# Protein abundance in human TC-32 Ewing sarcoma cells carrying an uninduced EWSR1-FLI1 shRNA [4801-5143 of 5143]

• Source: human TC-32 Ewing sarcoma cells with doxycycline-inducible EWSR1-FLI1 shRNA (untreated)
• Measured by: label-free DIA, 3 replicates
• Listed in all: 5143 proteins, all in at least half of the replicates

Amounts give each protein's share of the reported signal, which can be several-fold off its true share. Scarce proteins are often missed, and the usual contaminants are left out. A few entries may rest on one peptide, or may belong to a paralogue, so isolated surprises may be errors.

gene_name,protein,share (ppm)
ZMAT2,Zinc finger matrin-type protein 2,2.4
RPF1,Ribosome production factor 1,2.4
PTPN2,Tyrosine-protein phosphatase non-receptor type 2,2.4
RAB33B,Ras-related protein Rab-33B,2.4
MIB2,E3 ubiquitin-protein ligase MIB2,2.3
MID1,E3 ubiquitin-protein ligase Midline-1,2.3
TMEM164,Transmembrane protein 164,2.3
LIN7A,Protein lin-7 homolog A,2.3
DGLUCY,"D-glutamate cyclase, mitochondrial",2.3
SMAD1,Mothers against decapentaplegic homolog 1,2.3
BSDC1,BSD domain-containing protein 1,2.3
PALS1,Protein PALS1,2.3
CNTNAP2,Contactin-associated protein-like 2,2.3
TIMM23B,Mitochondrial import inner membrane translocase subunit Tim23B,2.2
INTS10,Integrator complex subunit 10,2.2
TIPIN,TIMELESS-interacting protein,2.2
LTBR,Tumor necrosis factor receptor superfamily member 3,2.2
MED4,Mediator of RNA polymerase II transcription subunit 4,2.2
DENND4C,DENN domain-containing protein 4C,2.2
ARMCX2,Armadillo repeat-containing X-linked protein 2,2.2
TXNDC15,Thioredoxin domain-containing protein 15,2.2
BCL7B,B-cell CLL/lymphoma 7 protein family member B,2.2
STRIP2,Striatin-interacting protein 2,2.2
HELZ2,3'-5' exoribonuclease HELZ2,2.2
COG3,Conserved oligomeric Golgi complex subunit 3,2.2
NCKIPSD,NCK-interacting protein with SH3 domain,2.2
EP300,Histone acetyltransferase p300,2.2
FZD1,Frizzled-1,2.2
FAHD2A,"Oxaloacetate tautomerase FAHD2A, mitochondrial",2.2
ZFX,Zinc finger X-chromosomal protein,2.1
FBXO44,F-box only protein 44,2.1
BACE2,Beta-secretase 2,2.1
PATZ1,"POZ-, AT hook-, and zinc finger-containing protein 1",2.1
CDC42EP1,Cdc42 effector protein 1,2.1
SYNGR1,Synaptogyrin-1,2.1
SFTPC,Surfactant protein C,2.1
DIP2B,Disco-interacting protein 2 homolog B,2.1
EIF4ENIF1,Eukaryotic translation initiation factor 4E transporter,2.1
FAM234A,Protein FAM234A,2.1
POLE4,DNA polymerase epsilon subunit 4,2.1
STAMBPL1,AMSH-like protease,2.1
NAT1,Arylamine N-acetyltransferase 1,2.1
MAD2L1BP,MAD2L1-binding protein,2
MASTL,Serine/threonine-protein kinase greatwall,2
KIF21B,Kinesin-like protein KIF21B,2
NOL8,Nucleolar protein 8,2
CISD1,CDGSH iron-sulfur domain-containing protein 1,2
SERPINB2,Plasminogen activator inhibitor 2,2
FAM20A,Pseudokinase FAM20A,2
KLF16,Krueppel-like factor 16,2
CRELD1,Protein disulfide isomerase CRELD1,2
KIF7,Kinesin-like protein KIF7,2
TCEA3,Transcription elongation factor A protein 3,2
MYH13,Myosin-13,2
VPS37B,Vacuolar protein sorting-associated protein 37B,2
DTL,Denticleless protein homolog,2
ARHGAP8,Rho GTPase-activating protein 8,2
CCS,Copper chaperone for superoxide dismutase,2
GLYATL1,Glycine N-acyltransferase-like protein 1,2
DENND3,DENN domain-containing protein 3,1.9
KIN,DNA/RNA-binding protein KIN17,1.9
COX15,Heme A synthase COX15,1.9
RBL1,Retinoblastoma-like protein 1,1.9
C10orf90,(E2-independent) E3 ubiquitin-conjugating enzyme FATS,1.9
TERF2,Telomeric repeat-binding factor 2,1.9
TRMT5,tRNA (guanine(37)-N(1))-methyltransferase,1.9
ERCC3,General transcription and DNA repair factor IIH helicase/translocase subunit XPB,1.9
DHRS4,Dehydrogenase/reductase SDR family member 4,1.9
OSBPL6,Oxysterol-binding protein-related protein 6,1.9
ATF7,Cyclic AMP-dependent transcription factor ATF-7,1.9
PMS1,PMS1 protein homolog 1,1.9
RRP36,Ribosomal RNA processing protein 36 homolog,1.9
MT-ND6,NADH-ubiquinone oxidoreductase chain 6,1.9
DNAJC21,DnaJ homolog subfamily C member 21,1.9
NOL3,Nucleolar protein 3,1.9
C6orf47,Uncharacterized protein C6orf47,1.8
RAB11FIP5,Rab11 family-interacting protein 5,1.8
PALM,Paralemmin-1,1.8
MSX2,Homeobox protein MSX-2,1.8
SLC27A3,Long-chain fatty acid transport protein 3,1.8
TRAPPC6B,Trafficking protein particle complex subunit 6B,1.8
PLXNA1,Plexin-A1,1.8
ZNF687,Zinc finger protein 687,1.8
CHML,Rab proteins geranylgeranyltransferase component A 2,1.8
PHC3,Polyhomeotic-like protein 3,1.8
CDK3,Cyclin-dependent kinase 3,1.8
FER,Tyrosine-protein kinase Fer,1.8
COQ8B,"Atypical kinase COQ8B, mitochondrial",1.8
SP100,Nuclear autoantigen Sp-100,1.8
CCDC8,Coiled-coil domain-containing protein 8,1.8
ZNF330,Zinc finger protein 330,1.8
ARHGEF6,Rho guanine nucleotide exchange factor 6,1.7
PXMP2,Peroxisomal membrane protein 2,1.7
HLA-C,"HLA class I histocompatibility antigen, C alpha chain",1.7
SMG6,Telomerase-binding protein EST1A,1.7
CENPB,Major centromere autoantigen B,1.7
RNF220,E3 ubiquitin-protein ligase RNF220,1.7
CREBBP,CREB-binding protein,1.7
CHSY1,Chondroitin sulfate synthase 1,1.7
ITPRID2,Protein ITPRID2,1.7
NEPRO,Nucleolus and neural progenitor protein,1.7
SKI,Ski oncogene,1.7
PLSCR3,Phospholipid scramblase 3,1.7
GABARAP,Gamma-aminobutyric acid receptor-associated protein,1.7
FBXO21,F-box only protein 21,1.7
ADD2,Beta-adducin,1.7
GBP3,Guanylate-binding protein 3,1.7
PJA2,E3 ubiquitin-protein ligase Praja-2,1.7
RYBP,RING1 and YY1-binding protein,1.7
LBH,Protein LBH,1.6
NDUFAF2,NADH dehydrogenase [ubiquinone] 1 alpha subcomplex assembly factor 2,1.6
NRGN,Neurogranin,1.6
KIF18B,Kinesin-like protein KIF18B,1.6
RRAGC,Ras-related GTP-binding protein C,1.6
SH3BGRL2,SH3 domain-binding glutamic acid-rich-like protein 2,1.6
POU2F1,"POU domain, class 2, transcription factor 1",1.6
PIK3C2B,Phosphatidylinositol 4-phosphate 3-kinase C2 domain-containing subunit beta,1.6
CTSC,Dipeptidyl peptidase 1,1.6
RNF113A,E3 ubiquitin-protein ligase RNF113A,1.6
ZNF710,Zinc finger protein 710,1.6
ASB6,Ankyrin repeat and SOCS box protein 6,1.6
ZNF217,Zinc finger protein 217,1.6
KCT2,Keratinocyte-associated transmembrane protein 2,1.6
PRTFDC1,Phosphoribosyltransferase domain-containing protein 1,1.6
WASHC2C,WASH complex subunit 2C,1.6
TRUB2,"Pseudouridylate synthase TRUB2, mitochondrial",1.6
PRKD3,Serine/threonine-protein kinase D3,1.6
GARIN4,Golgi-associated RAB2 interactor protein 4,1.6
PDZD8,PDZ domain-containing protein 8,1.6
ATXN3,Ataxin-3,1.6
SFT2D3,Vesicle transport protein SFT2C,1.6
MICOS10,MICOS complex subunit MIC10,1.6
RTL8C,Retrotransposon Gag-like protein 8C,1.6
BMI1,Polycomb complex protein BMI-1,1.5
TIMM17A,Mitochondrial import inner membrane translocase subunit Tim17-A,1.5
SETDB1,Histone-lysine N-methyltransferase SETDB1,1.5
LIMD2,LIM domain-containing protein 2,1.5
NFKBIA,NF-kappa-B inhibitor alpha,1.5
GFRA2,GDNF family receptor alpha-2,1.5
SAP25,Histone deacetylase complex subunit SAP25,1.5
GTF2H4,General transcription factor IIH subunit 4,1.5
POLR2K,"DNA-directed RNA polymerases I, II, and III subunit RPABC4",1.5
PHF20L1,PHD finger protein 20-like protein 1,1.5
RIN1,Ras and Rab interactor 1,1.5
ZBTB8OS,Protein archease,1.5
INO80,Chromatin-remodeling ATPase INO80,1.5
STXBP4,Syntaxin-binding protein 4,1.5
TMED3,Transmembrane emp24 domain-containing protein 3,1.5
HDDC3,"Guanosine-3',5'-bis(diphosphate) 3'-pyrophosphohydrolase MESH1",1.5
ARNT,Aryl hydrocarbon receptor nuclear translocator,1.4
SHROOM2,Protein Shroom2,1.4
ZMIZ2,Zinc finger MIZ domain-containing protein 2,1.4
GIMAP8,GTPase IMAP family member 8,1.4
RAB3D,Ras-related protein Rab-3D,1.4
ADGRA3,Adhesion G protein-coupled receptor A3,1.4
VEPH1,Ventricular zone-expressed PH domain-containing protein homolog 1,1.4
DTNBP1,Dysbindin,1.4
MICAL3,[F-actin]-monooxygenase MICAL3,1.4
GABARAPL1,Gamma-aminobutyric acid receptor-associated protein-like 1,1.4
WDR55,WD repeat-containing protein 55,1.4
NFIA,Nuclear factor 1 A-type,1.4
NMT2,Glycylpeptide N-tetradecanoyltransferase 2,1.4
FOXO1,Forkhead box protein O1,1.4
ITGA2B,Integrin alpha-IIb,1.4
AFF4,AF4/FMR2 family member 4,1.3
LAMTOR4,Ragulator complex protein LAMTOR4,1.3
LYRM4,LYR motif-containing protein 4,1.3
NOTCH1,Neurogenic locus notch homolog protein 1,1.3
ZNF292,Zinc finger protein 292,1.3
UBE2E3,Ubiquitin-conjugating enzyme E2 E3,1.3
MED30,Mediator of RNA polymerase II transcription subunit 30,1.3
SPEN,Msx2-interacting protein,1.3
USP33,Ubiquitin carboxyl-terminal hydrolase 33,1.3
POLR3E,DNA-directed RNA polymerase III subunit RPC5,1.3
ESS2,Splicing factor ESS-2 homolog,1.3
HOXB13,Homeobox protein Hox-B13,1.3
NUCB2,Nucleobindin-2,1.3
FAM98C,Protein FAM98C,1.3
WWP2,NEDD4-like E3 ubiquitin-protein ligase WWP2,1.3
NAA40,N-alpha-acetyltransferase 40,1.3
DMAC2L,"ATP synthase subunit s, mitochondrial",1.3
NEMP1,Nuclear envelope integral membrane protein 1,1.3
CD58,Lymphocyte function-associated antigen 3,1.3
NCOA3,Nuclear receptor coactivator 3,1.3
SLC35B1,Solute carrier family 35 member B1,1.3
INTS5,Integrator complex subunit 5,1.3
CDKN1A,Cyclin-dependent kinase inhibitor 1,1.3
TOP3A,DNA topoisomerase 3-alpha,1.3
DNAJB14,DnaJ homolog subfamily B member 14,1.2
THAP11,THAP domain-containing protein 11,1.2
SCAP,Sterol regulatory element-binding protein cleavage-activating protein,1.2
ELF2,ETS-related transcription factor Elf-2,1.2
MTERF4,"Transcription termination factor 4, mitochondrial",1.2
BCAR1,Breast cancer anti-estrogen resistance protein 1,1.2
INTS4,Integrator complex subunit 4,1.2
CCNB2,G2/mitotic-specific cyclin-B2,1.2
RAB22A,Ras-related protein Rab-22A,1.2
HPS5,BLOC-2 complex member HPS5,1.2
WASH6P,WAS protein family homolog 6,1.2
A1CF,APOBEC1 complementation factor,1.2
KHDC4,KH homology domain-containing protein 4,1.1
ADAP2,Arf-GAP with dual PH domain-containing protein 2,1.1
KIFAP3,Kinesin-associated protein 3,1.1
TMEM259,Membralin,1.1
SP2,Transcription factor Sp2,1.1
NOVA2,RNA-binding protein Nova-2,1.1
RPP25L,Ribonuclease P protein subunit p25-like protein,1.1
MYO3A,Myosin-IIIa,1.1
NDE1,Nuclear distribution protein nudE homolog 1,1.1
MEF2D,Myocyte-specific enhancer factor 2D,1.1
KDM6A,Lysine-specific demethylase 6A,1.1
SEPTIN4,Septin-4,1.1
FSD1,Fibronectin type III and SPRY domain-containing protein 1,1.1
NLGN4X,"Neuroligin-4, X-linked",1.1
CAMK1D,Calcium/calmodulin-dependent protein kinase type 1D,1.1
NOS3,Nitric oxide synthase 3,1.1
DENND10,DENN domain-containing protein 10,1.1
IFNGR1,Interferon gamma receptor 1,1.1
PCYOX1L,Prenylcysteine oxidase 1-like,1
ZNF703,Zinc finger protein 703,1
IGSF3,Immunoglobulin superfamily member 3,1
BAD,Bcl2-associated agonist of cell death,1
LZTS2,Leucine zipper putative tumor suppressor 2,1
PRKD1,Serine/threonine-protein kinase D1,1
TTC38,Tetratricopeptide repeat protein 38,1
ICMT,Protein-S-isoprenylcysteine O-methyltransferase,1
AKT3,RAC-gamma serine/threonine-protein kinase,1
TAF10,Transcription initiation factor TFIID subunit 10,1
CDK2AP1,Cyclin-dependent kinase 2-associated protein 1,0.99
OSBPL1A,Oxysterol-binding protein-related protein 1,0.96
ANAPC10,Anaphase-promoting complex subunit 10,0.96
NR2F2,COUP transcription factor 2,0.95
RNF181,E3 ubiquitin-protein ligase RNF181,0.95
RBPMS,RNA-binding protein with multiple splicing,0.95
FAM118A,Protein FAM118A,0.92
LDLRAP1,Low density lipoprotein receptor adapter protein 1,0.9
STARD9,StAR-related lipid transfer protein 9,0.9
RFXAP,Regulatory factor X-associated protein,0.89
AJUBA,LIM domain-containing protein ajuba,0.89
HECTD4,Probable E3 ubiquitin-protein ligase HECTD4,0.89
TEAD1,Transcriptional enhancer factor TEF-1,0.88
FOXP4,Forkhead box protein P4,0.86
MYO19,Unconventional myosin-XIX,0.86
NCOA4,Nuclear receptor coactivator 4,0.86
OTUD5,OTU domain-containing protein 5,0.86
PI4K2B,Phosphatidylinositol 4-kinase type 2-beta,0.85
SYT15,Synaptotagmin-15,0.85
DENND6A,Protein DENND6A,0.84
CYTH1,Cytohesin-1,0.84
MYH7,Myosin-7,0.83
VANGL1,Vang-like protein 1,0.83
MYO1D,Unconventional myosin-Id,0.83
WDR62,WD repeat-containing protein 62,0.8
BRMS1,Breast cancer metastasis-suppressor 1,0.8
TXN2,"Thioredoxin, mitochondrial",0.8
MAP1LC3A,Microtubule-associated protein 1 light chain 3 alpha,0.79
TIMM23,Mitochondrial import inner membrane translocase subunit Tim23,0.77
CLN3,Battenin,0.76
FMOD,Fibromodulin,0.75
KRT19,"Keratin, type I cytoskeletal 19",0.74
RAD9A,Cell cycle checkpoint control protein RAD9A,0.73
TINF2,TERF1-interacting nuclear factor 2,0.73
FOXJ3,Forkhead box protein J3,0.72
ICAM5,Intercellular adhesion molecule 5,0.72
ZNF516,Zinc finger protein 516,0.71
TBC1D10A,TBC1 domain family member 10A,0.71
PRR12,Proline-rich protein 12,0.69
AKAP11,A-kinase anchor protein 11,0.69
TAF2,Transcription initiation factor TFIID subunit 2,0.69
HNRNPA1L2,Heterogeneous nuclear ribonucleoprotein A1-like 2,0.68
MICU1,"Calcium uptake protein 1, mitochondrial",0.68
DUS1L,tRNA-dihydrouridine(16/17) synthase [NAD(P)(+)]-like,0.67
GSTCD,Glutathione S-transferase C-terminal domain-containing protein,0.64
LRRC20,Leucine-rich repeat-containing protein 20,0.63
MAZ,Myc-associated zinc finger protein,0.62
SDR39U1,Epimerase family protein SDR39U1,0.62
ACOT11,Acyl-coenzyme A thioesterase 11,0.61
WDR83,WD repeat domain-containing protein 83,0.6
AP5B1,AP-5 complex subunit beta-1,0.6
B4GALT5,"Beta-1,4-galactosyltransferase 5",0.6
A1BG,Alpha-1B-glycoprotein,0.6
FAM193A,Protein FAM193A,0.59
TCEAL3,Transcription elongation factor A protein-like 3,0.59
SUPT3H,Transcription initiation protein SPT3 homolog,0.59
RBM23,Probable RNA-binding protein 23,0.57
GIPC2,PDZ domain-containing protein GIPC2,0.57
TYROBP,TYRO protein tyrosine kinase-binding protein,0.57
OTC,"Ornithine transcarbamylase, mitochondrial",0.57
ZBTB25,Zinc finger and BTB domain-containing protein 25,0.55
MTG2,Mitochondrial ribosome-associated GTPase 2,0.55
PNKD,Probable thioesterase PNKD,0.54
DNAL4,Dynein axonemal light chain 4,0.54
FIGNL1,Fidgetin-like protein 1,0.53
RNPC3,RNA-binding region-containing protein 3,0.53
MGAM2,Probable maltase-glucoamylase 2,0.53
SNX24,Sorting nexin-24,0.52
EPN3,Epsin-3,0.51
NTAN1,Protein N-terminal asparagine amidohydrolase,0.51
MBD1,Methyl-CpG-binding domain protein 1,0.51
NUDT16,U8 snoRNA-decapping enzyme,0.49
NXT2,NTF2-related export protein 2,0.49
DPAGT1,UDP-N-acetylglucosamine--dolichyl-phosphate N-acetylglucosaminephosphotransferase,0.49
PIAS1,E3 SUMO-protein ligase PIAS1,0.48
SCRN2,Secernin-2,0.48
SLC25A30,Kidney mitochondrial carrier protein 1,0.47
C2orf76,UPF0538 protein C2orf76,0.47
SLC39A9,Zinc transporter ZIP9,0.46
UQCC6,Ubiquinol-cytochrome c reductase complex assembly factor 6,0.45
MANBAL,Protein MANBAL,0.43
YAF2,YY1-associated factor 2,0.42
LEPROT,Leptin receptor gene-related protein,0.4
RBM7,RNA-binding protein 7,0.38
C4A,Complement C4-A,0.37
CGAS,Cyclic GMP-AMP synthase,0.36
METTL26,Methyltransferase-like 26,0.35
IRS1,Insulin receptor substrate 1,0.35
TMEM231,Transmembrane protein 231,0.35
RASA3,Ras GTPase-activating protein 3,0.34
URGCP,Up-regulator of cell proliferation,0.34
EIF1B,Eukaryotic translation initiation factor 1b,0.33
GTF3A,Transcription factor IIIA,0.33
FAM210A,Protein FAM210A,0.32
TLK1,Serine/threonine-protein kinase tousled-like 1,0.32
SLC44A2,Choline transporter-like protein 2,0.31
ZNF24,Zinc finger protein 24,0.3
PLEKHA3,Pleckstrin homology domain-containing family A member 3,0.29
TLK2,Serine/threonine-protein kinase tousled-like 2,0.28
A2ML1,Alpha-2-macroglobulin-like protein 1,0.23
RBFOX1,RNA binding protein fox-1 homolog 1,0.22
RFXANK,DNA-binding protein RFXANK,0.2
GABPB1,GA-binding protein subunit beta-1,0.19
SLC9B2,Sodium/hydrogen exchanger 9B2,0.19
DHX32,Putative pre-mRNA-splicing factor ATP-dependent RNA helicase DHX32,0.17
ERBB2,Receptor tyrosine-protein kinase erbB-2,0.17
PIAS2,E3 SUMO-protein ligase PIAS2,0.17
ZNF280D,Zinc finger protein 280D,0.16
MTFR2,Mitochondrial fission regulator 2,0.15
ZNF629,Zinc finger protein 629,0.13
TSR3,18S rRNA aminocarboxypropyltransferase,0.12
PRPF18,Pre-mRNA-splicing factor 18,0.089
CHURC1,Protein Churchill,0.086
ABCB8,Mitochondrial potassium channel ATP-binding subunit,0.081
ATG4A,Cysteine protease ATG4A,0.041